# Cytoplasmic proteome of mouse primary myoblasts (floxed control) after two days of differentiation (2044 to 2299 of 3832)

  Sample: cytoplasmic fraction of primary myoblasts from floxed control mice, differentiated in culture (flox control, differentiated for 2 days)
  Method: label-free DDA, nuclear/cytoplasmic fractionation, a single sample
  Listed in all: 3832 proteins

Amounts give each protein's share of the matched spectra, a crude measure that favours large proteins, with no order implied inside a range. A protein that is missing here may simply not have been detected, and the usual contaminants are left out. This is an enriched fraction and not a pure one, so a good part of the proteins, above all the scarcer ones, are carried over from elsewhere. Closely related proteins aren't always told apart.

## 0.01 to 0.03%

| Symbol | Description | Annotated in |
| --- | --- | --- |
| Aamp | Angio-associated migratory cell protein |  |
| Abcb6 | ATP-binding cassette sub-family B member 6 | cell membrane and mitochondrion |
| Abcf3 | ATP-binding cassette sub-family F member 3 |  |
| Abr | Active breakpoint cluster region-related protein | cell projection and dendritic spine |
| Adam10 | Disintegrin and metalloproteinase domain-containing protein 10 | cell membrane and Golgi |
| Adam17 | Disintegrin and metalloproteinase domain-containing protein 17 | cell membrane and secreted |
| Adrm1 | Proteasomal ubiquitin receptor ADRM1 | cytoplasm and nucleus |
| Ahsa2 | Activator of 90 kDa heat shock protein ATPase homolog 2 |  |
| Amacr | Alpha-methylacyl-CoA racemase | peroxisome and mitochondrion |
| Anapc2 | Anaphase-promoting complex subunit 2 |  |
| Apool | MICOS complex subunit Mic27 | mitochondrion |
| Arfgap2 | ADP-ribosylation factor GTPase-activating protein 2 | cytoplasm and Golgi |
| Armcx3 | Armadillo repeat-containing X-linked protein 3 | mitochondrion and cytoplasm |
| Armh3 | Armadillo-like helical domain-containing protein 3 | Golgi and cytoplasm |
| Atg5 | Autophagy protein 5 | cytoplasm and preautophagosomal structure membrane |
| Atp6v0a1 | V-type proton ATPase 116 kDa subunit a 1 | cytoplasmic vesicle and clathrin-coated vesicle membrane |
| Bag2 | BAG family molecular chaperone regulator 2 |  |
| Bax | Apoptosis regulator BAX | mitochondrion and cytoplasm |
| Bcas3 | BCAS3 microtubule associated cell migration factor | nucleus and cytoplasm |
| Bccip | BRCA2 and CDKN1A-interacting protein | nucleus and cytoplasm |
| Bzw2 | eIF5-mimic protein 1 | cytoplasm |
| Ca13 | Carbonic anhydrase 13 |  |
| Casp12 | Caspase-12 |  |
| Cavin2 | Caveolae-associated protein 2 | cytoplasm and cytosol |
| Cd109 | CD109 antigen | cell membrane |
| Cd44 | CD44 antigen | cell membrane and cell projection |
| Cd81 | CD81 antigen | cell membrane and basolateral cell membrane |
| Cdh15 | Cadherin-15 | cell membrane |
| Cdk5 | Cyclin-dependent kinase 5 | nucleus and cytoplasm |
| Cemip2 | Cell surface hyaluronidase | cell membrane |
| Chp1 | Calcineurin B homologous protein 1 | nucleus and cytoplasm |
| Cisd2 | CDGSH iron-sulfur domain-containing protein 2 | endoplasmic reticulum and mitochondrion |
| Commd3 | COMM domain-containing protein 3 | cytoplasm and nucleus |
| Cops7a | COP9 signalosome complex subunit 7a | cytoplasm and nucleus |
| Cops8 | COP9 signalosome complex subunit 8 | cytoplasm and nucleus |
| Coq6 | Ubiquinone biosynthesis monooxygenase COQ6, mitochondrial | mitochondrion and Golgi |
| Crip2 | Cysteine-rich protein 2 |  |
| Cryz | Quinone oxidoreductase | cytoplasm |
| Cthrc1 | Collagen triple helix repeat-containing protein 1 | secreted and extracellular space |
| Ctsl | Procathepsin L | lysosome and apical cell membrane |
| Dab2 | Disabled homolog 2 | cytoplasmic vesicle and clathrin-coated vesicle membrane |
| Dad1 | Dolichyl-diphosphooligosaccharide--protein glycosyltransferase subunit DAD1 | endoplasmic reticulum |
| Dars2 | Aspartate--tRNA ligase, mitochondrial | mitochondrion |
| Decr1 | 2,4-dienoyl-CoA reductase [(3E)-enoyl-CoA-producing], mitochondrial | mitochondrion |
| Denr | Density-regulated protein | cytoplasm |
| Dera | Deoxyribose-phosphate aldolase | cytoplasm and cytoplasmic granule |
| Dohh | Deoxyhypusine hydroxylase |  |
| Drg1 | Developmentally-regulated GTP-binding protein 1 | nucleus and cytoplasm |
| Dtymk | Thymidylate kinase |  |
| Dvl2 | Segment polarity protein dishevelled homolog DVL-2 | cell membrane and cytoplasm |
| Dynlrb1 | Dynein light chain roadblock-type 1 | cytoplasm and cytoskeleton |
| Echs1 | Enoyl-CoA hydratase, mitochondrial | mitochondrion |
| Edc3 | Enhancer of mRNA-decapping protein 3 | cytoplasm and p-body |
| Eftud2 | 116 kDa U5 small nuclear ribonucleoprotein component | nucleus |
| Eif1 | Eukaryotic translation initiation factor 1 | cytoplasm |
| Eif4a3 | Eukaryotic initiation factor 4A-III | nucleus and cytoplasm |
| Eif4h | Eukaryotic translation initiation factor 4H | cytoplasm and perinuclear region |
| Eipr1 | EARP and GARP complex-interacting protein 1 | Golgi |
| Emc3 | ER membrane protein complex subunit 3 | endoplasmic reticulum |
| Emd | Emerin | nucleus |
| Epb41l1 | Band 4.1-like protein 1 | cytoplasm and cytoskeleton |
| Ergic2 | Endoplasmic reticulum-Golgi intermediate compartment protein 2 | endoplasmic reticulum and Golgi |
| Fam91a1 | Protein FAM91A1 | Golgi and cytoplasmic vesicle |
| Fbxo30 | F-box only protein 30 |  |
| Fbxo4 | F-box only protein 4 | cytoplasm |
| Fech | Ferrochelatase, mitochondrial | mitochondrion |
| Fkbp8 | Peptidyl-prolyl cis-trans isomerase FKBP8 | mitochondrion |
| Fndc3b | Fibronectin type III domain-containing protein 3B | membrane |
| Fth1 | Ferritin heavy chain | cytoplasm and cytoplasmic vesicle |
| Fto | Alpha-ketoglutarate-dependent dioxygenase FTO | nucleus and cytoplasm |
| Fus | RNA-binding protein FUS | nucleus |
| G3bp2 | Ras GTPase-activating protein-binding protein 2 | cytoplasm and stress granule |
| Galk2 | N-acetylgalactosamine kinase |  |
| Get4 | Golgi to ER traffic protein 4 homolog | cytoplasm and cytosol |
| Gfus | GDP-L-fucose synthase |  |
| Ggt5 | Glutathione hydrolase 5 proenzyme | membrane |
| Gipc1 | PDZ domain-containing protein GIPC1 | cytoplasm and membrane |
| Gm6793 | Heterogeneous nuclear ribonucleoprotein A3 |  |
| Gna13 | Guanine nucleotide-binding protein subunit alpha-13 | membrane and melanosome |
| Gpaa1 | GPI-anchor transamidase component GPAA1 | endoplasmic reticulum |
| Gpd1l | Glycerol-3-phosphate dehydrogenase 1-like protein | cytoplasm |
| Gpx7 | Glutathione peroxidase 7 | secreted |
| Gsk3a | Glycogen synthase kinase-3 alpha |  |
| Gstk1 | Glutathione S-transferase kappa 1 | mitochondrion |
| H2-K1 | H-2 class I histocompatibility antigen, K-B alpha chain | membrane |
| H2bc4 | Histone H2B type 1-C/E/G | nucleus and chromosome |
| H4c1 | Histone H4 | nucleus and chromosome |
| Hagh | Hydroxyacylglutathione hydrolase, mitochondrial | mitochondrion and cytoplasm |
| Hdgfl2 | Hepatoma-derived growth factor-related protein 2 | cytoplasm and nucleus |
| Hdhd2 | Haloacid dehalogenase-like hydrolase domain-containing protein 2 |  |
| Heatr5b | HEAT repeat-containing protein 5B | cytoplasm and perinuclear region |
| Hectd3 | E3 ubiquitin-protein ligase HECTD3 | cytoplasm and perinuclear region |
| Herc4 | Probable E3 ubiquitin-protein ligase HERC4 | cytoplasm and cytosol |
| Hmgcl | Hydroxymethylglutaryl-CoA lyase, mitochondrial | mitochondrion and peroxisome |
| Hnrnpa2b1 | Heterogeneous nuclear ribonucleoproteins A2/B1 | nucleus and nucleoplasm |
| Hnrnpul2 | Heterogeneous nuclear ribonucleoprotein U-like protein 2 | nucleus |
| Hsd17b10 | 3-hydroxyacyl-CoA dehydrogenase type-2 | mitochondrion |
| Hsdl2 | Hydroxysteroid dehydrogenase-like protein 2 | peroxisome and mitochondrion |
| Hspb2 | Heat shock protein beta-2 | cytoplasm and nucleus |
| Hspb8 | Heat shock protein beta-8 | cytoplasm and nucleus |
| Hspbp1 | Hsp70-binding protein 1 |  |
| Htra2 | Serine protease HTRA2, mitochondrial | mitochondrion |
| Icam1 | Intercellular adhesion molecule 1 | membrane |
| Igsf3 | Immunoglobulin superfamily member 3 | membrane |
| Irf3 | Interferon regulatory factor 3 | cytoplasm and nucleus |
| Irgm2 | Immunity-related GTPase family M protein 2 | cytoplasmic vesicle membrane and Golgi |
| Kctd12 | BTB/POZ domain-containing protein KCTD12 | presynaptic cell membrane and postsynaptic cell membrane |
| Klc2 | Kinesin light chain 2 | cytoplasm and cytoskeleton |
| Klhl22 | Kelch-like protein 22 | cytoplasm and cytosol |
| Lama4 | Laminin subunit alpha-4 | secreted and extracellular space |
| Lamtor1 | Ragulator complex protein LAMTOR1 | lysosome and late endosome membrane |
| Lars2 | Probable leucine--tRNA ligase, mitochondrial | mitochondrion |
| Lbr | Delta(14)-sterol reductase LBR | nucleus and cytoplasm |
| Lnpk | Endoplasmic reticulum junction formation protein lunapark | endoplasmic reticulum |
| Loxl1 | Lysyl oxidase homolog 1 | secreted and extracellular space |
| Lrrc8a | Volume-regulated anion channel subunit LRRC8A | cell membrane and lysosome |
| Lypla2 | Acyl-protein thioesterase 2 | cytoplasm |
| Lztfl1 | Leucine zipper transcription factor-like protein 1 | cytoplasm |
| M6pr | Cation-dependent mannose-6-phosphate receptor | lysosome |
| Macrod1 | ADP-ribose glycohydrolase MACROD1 | nucleus |
| Magt1 | Dolichyl-diphosphooligosaccharide--protein glycosyltransferase subunit MAGT1 | cell membrane and endoplasmic reticulum |
| Map2k2 | Dual specificity mitogen-activated protein kinase kinase 2 | cytoplasm and membrane |
| Map3k20 | Mitogen-activated protein kinase kinase kinase 20 | cytoplasm and nucleus |
| Mapkapk2 | MAP kinase-activated protein kinase 2 | cytoplasm and nucleus |
| Mapre3 | Microtubule-associated protein RP/EB family member 3 | cytoplasm and cytoskeleton |
| Mavs | Mitochondrial antiviral-signaling protein | mitochondrion and peroxisome |
| Mfsd5 | Molybdate-anion transporter | cell membrane |
| Mgat2 | Alpha-1,6-mannosyl-glycoprotein 2-beta-N-acetylglucosaminyltransferase | Golgi |
| Mid1 | E3 ubiquitin-protein ligase Midline-1 | cytoplasm and cytoskeleton |
| Mob1a | MOB kinase activator 1A |  |
| Mpz | Myelin protein P0 | cell membrane |
| Mrpl11 | Large ribosomal subunit protein uL11m | mitochondrion |
| Mrpl12 | Large ribosomal subunit protein bL12m | mitochondrion |
| Mrpl24 | Large ribosomal subunit protein uL24m | mitochondrion |
| Mrpl45 | Large ribosomal subunit protein mL45 | mitochondrion |
| Mrps35 | Small ribosomal subunit protein mS35 | mitochondrion |
| Myl6b | Myosin light chain 6B |  |
| Myo7a | Unconventional myosin-VIIa | cytoplasm and cell cortex |
| Naa10 | N-alpha-acetyltransferase 10 | cytoplasm and nucleus |
| Nat2 | Arylamine N-acetyltransferase 2 | cytoplasm |
| Naxd | ATP-dependent (S)-NAD(P)H-hydrate dehydratase | mitochondrion |
| Ndrg3 | Protein NDRG3 |  |
| Ndufaf2 | NADH dehydrogenase [ubiquinone] 1 alpha subcomplex assembly factor 2 | mitochondrion |
| Ndufb11 | NADH dehydrogenase [ubiquinone] 1 beta subcomplex subunit 11, mitochondrial | mitochondrion |
| Ndufv2 | NADH dehydrogenase [ubiquinone] flavoprotein 2, mitochondrial | mitochondrion |
| Nek6 | Serine/threonine-protein kinase Nek6 | cytoplasm and nucleus |
| Nfkb1 | Nuclear factor NF-kappa-B p105 subunit | cytoplasm and nucleus |
| Nqo1 | NAD(P)H dehydrogenase [quinone] 1 | cytoplasm and cytosol |
| Nr3c1 | Glucocorticoid receptor | cytoplasm and nucleus |
| Nt5c | 5'(3')-deoxyribonucleotidase, cytosolic type | cytoplasm |
| Nudt2 | Bis(5'-nucleosyl)-tetraphosphatase [asymmetrical] |  |
| Numbl | Numb-like protein | cytoplasm |
| P2rx4 | P2X purinoceptor 4 | cell membrane and lysosome |
| Paip1 | Polyadenylate-binding protein-interacting protein 1 | cytoplasm |
| Pakap | PALM2-AKAP2 fusion protein | apical cell membrane |
| Palmd | Palmdelphin | cytoplasm and cell projection |
| Pank4 | 4'-phosphopantetheine phosphatase | cytoplasm |
| Pcmt1 | Protein-L-isoaspartate(D-aspartate) O-methyltransferase | cytoplasm and cytosol |
| Pcnp | PEST proteolytic signal-containing nuclear protein | nucleus |
| Pdlim4 | PDZ and LIM domain protein 4 | cytoplasm and cytoskeleton |
| Pelo | Protein pelota homolog | cytoplasm |
| Pgm5 | Phosphoglucomutase-like protein 5 | cell junction and adherens junction |
| Pin1 | Peptidyl-prolyl cis-trans isomerase NIMA-interacting 1 | nucleus and cytoplasm |
| Pip4p1 | Type 1 phosphatidylinositol 4,5-bisphosphate 4-phosphatase | late endosome membrane and lysosome |
| Pla2g15 | Lysosomal phospholipase A and acyltransferase | secreted and lysosome |
| Plpp3 | Phospholipid phosphatase 3 | cell membrane and basolateral cell membrane |
| Pmm2 | Phosphomannomutase 2 | cytoplasm |
| Pmvk | Phosphomevalonate kinase | cytoplasm and cytosol |
| Ppox | Protoporphyrinogen oxidase | mitochondrion |
| Ppp4r2 | Serine/threonine-protein phosphatase 4 regulatory subunit 2 | cytoplasm and cytoskeleton |
| Ppt1 | Palmitoyl-protein thioesterase 1 | lysosome and secreted |
| Prkar2b | cAMP-dependent protein kinase type II-beta regulatory subunit | cytoplasm and cell membrane |
| Pter | N-acetyltaurine hydrolase | cytoplasm and cytosol |
| Ptma | Prothymosin alpha | nucleus |
| Qsox2 | Sulfhydryl oxidase 2 | membrane |
| Rab12 | Ras-related protein Rab-12 | recycling endosome membrane and lysosome |
| Rab1b | Ras-related protein Rab-1B | cytoplasm and membrane |
| Rab8a | Ras-related protein Rab-8A | cell membrane and Golgi |
| Rbm12 | RNA-binding protein 12 | nucleus |
| Rbm3 | RNA-binding protein 3 | nucleus and cytoplasm |
| Rftn1 | Raftlin | cell membrane and cytoplasm |
| Rheb | GTP-binding protein Rheb | endomembrane system and lysosome |
| Rhot2 | Mitochondrial Rho GTPase 2 | mitochondrion |
| Riok3 | Serine/threonine-protein kinase RIO3 | cytoplasm |
| Rnf14 | E3 ubiquitin-protein ligase RNF14 | cytoplasm and nucleus |
| Rpl27 | Large ribosomal subunit protein eL27 | cytoplasm and cytosol |
| Rpl35 | Large ribosomal subunit protein uL29 | cytoplasm |
| Rprd1b | Regulation of nuclear pre-mRNA domain-containing protein 1B | nucleus |
| Rps15 | Small ribosomal subunit protein uS19 | cytoplasm |
| Rps20 | Small ribosomal subunit protein uS10 | cytoplasm |
| Rps28 | Small ribosomal subunit protein eS28 | cytoplasm and cytosol |
| Rps29 | Small ribosomal subunit protein uS14 | cytoplasm and cytosol |
| Rrad | GTP-binding protein RAD | cell membrane |
| RtcA | RNA 3'-terminal phosphate cyclase | nucleus and nucleoplasm |
| S100a13 | Protein S100-A13 | cytoplasm and secreted |
| S100a6 | Protein S100-A6 | nucleus and cytoplasm |
| Samd4a | Protein Smaug homolog 1 | cytoplasm and cell projection |
| Scamp1 | Secretory carrier-associated membrane protein 1 | Golgi and recycling endosome membrane |
| Sephs1 | Selenide, water dikinase 1 | cell membrane and nucleus |
| Serpine2 | Glia-derived nexin | secreted and extracellular space |
| Serping1 | Plasma protease C1 inhibitor | secreted |
| Setd7 | Histone-lysine N-methyltransferase SETD7 | nucleus and chromosome |
| Sh3bp1 | SH3 domain-binding protein 1 | cell projection and cell junction |
| Sik3 | Serine/threonine-protein kinase SIK3 | cytoplasm |
| Sirt2 | NAD-dependent protein deacetylase sirtuin-2 | nucleus and cytoplasm |
| Slc9a1 | Sodium/hydrogen exchanger 1 | cell membrane and basolateral cell membrane |
| Smad3 | Mothers against decapentaplegic homolog 3 | cytoplasm and nucleus |
| Smpd1 | Sphingomyelin phosphodiesterase | lysosome and lipid droplet |
| Snta1 | Alpha-1-syntrophin | cell membrane and sarcolemma |
| Sntb1 | Beta-1-syntrophin | cell membrane and sarcolemma |
| Snx18 | Sorting nexin-18 | endomembrane system and endosome membrane |
| Specc1 | Cytospin-B | nucleus and membrane |
| Sptlc1 | Serine palmitoyltransferase 1 | endoplasmic reticulum |
| Sri | Sorcin | cytoplasm and sarcoplasmic reticulum membrane |
| Ssr4 | Translocon-associated protein subunit delta | endoplasmic reticulum |
| Stambp | STAM-binding protein | nucleus and membrane |
| Sting1 | Stimulator of interferon genes protein | endoplasmic reticulum and cytoplasm |
| Stk38 | Serine/threonine-protein kinase 38 | nucleus and cytoplasm |
| Stom | Stomatin | cell membrane and cytoplasm |
| Stx5 | Syntaxin-5 | endoplasmic reticulum and Golgi |
| Taok3 | Serine/threonine-protein kinase TAO3 | cytoplasm and cell membrane |
| Tap2 | Antigen peptide transporter 2 | endoplasmic reticulum |
| Tax1bp1 | Tax1-binding protein 1 homolog | cytoplasm and mitochondrion |
| Tbc1d17 | TBC1 domain family member 17 | cytoplasmic vesicle and autophagosome |
| Tep1 | Telomerase protein component 1 | nucleus and chromosome |
| Tkfc | Triokinase/FMN cyclase |  |
| Tm9sf1 | Transmembrane 9 superfamily member 1 | lysosome and cytoplasmic vesicle |
| Tmem106b | Transmembrane protein 106B | late endosome membrane and lysosome |
| Tmem87a | Transmembrane protein 87A | cell membrane and Golgi |
| Tmlhe | Trimethyllysine dioxygenase, mitochondrial | mitochondrion |
| Tmod3 | Tropomodulin-3 | cytoplasm and cytoskeleton |
| Tnnc1 | Troponin C, slow skeletal and cardiac muscles |  |
| Tnnt2 | Troponin T, cardiac muscle |  |
| Tns2 | Tensin-2 | cell junction and focal adhesion |
| Tollip | Toll-interacting protein | cytoplasm and endosome |
| Tpmt | Thiopurine S-methyltransferase | cytoplasm |
| Trappc3 | Trafficking protein particle complex subunit 3 | Golgi and endoplasmic reticulum |
| Trim3 | Tripartite motif-containing protein 3 | cytoplasm and early endosome |
| Trip6 | Thyroid receptor-interacting protein 6 | cytoplasm and cytoskeleton |
| Tubb3 | Tubulin beta-3 chain | cytoplasm and cytoskeleton |
| Tubg1 | Tubulin gamma-1 chain | cytoplasm and cytoskeleton |
| Ubr3 | E3 ubiquitin-protein ligase UBR3 | membrane |
| Ugt1a7 | UDP-glucuronosyltransferase 1A7 | endoplasmic reticulum |
| Vps36 | Vacuolar protein-sorting-associated protein 36 | cytoplasm and endosome |
| Vps51 | Vacuolar protein sorting-associated protein 51 homolog | Golgi and recycling endosome |
| Wasf2 | Actin-binding protein WASF2 | cytoplasm and cytoskeleton |
| Wdr13 | WD repeat-containing protein 13 | nucleus |
| Wdr45b | WD repeat domain phosphoinositide-interacting protein 3 | preautophagosomal structure and lysosome |
| Wdr77 | Methylosome protein WDR77 | nucleus and cytoplasm |
| Wdr81 | WD repeat-containing protein 81 | early endosome membrane and late endosome membrane |
| Wipi2 | WD repeat domain phosphoinositide-interacting protein 2 | preautophagosomal structure membrane |
| Yap1 | Transcriptional coactivator YAP1 | cytoplasm and nucleus |
| Yif1a | Protein YIF1A | endoplasmic reticulum and Golgi |
| Znfx1 | NFX1-type zinc finger-containing protein 1 | mitochondrion and cytoplasm |
| Zranb2 | Zinc finger Ran-binding domain-containing protein 2 | nucleus |
| Zswim8 | Zinc finger SWIM domain-containing protein 8 | cytoplasm and cytosol |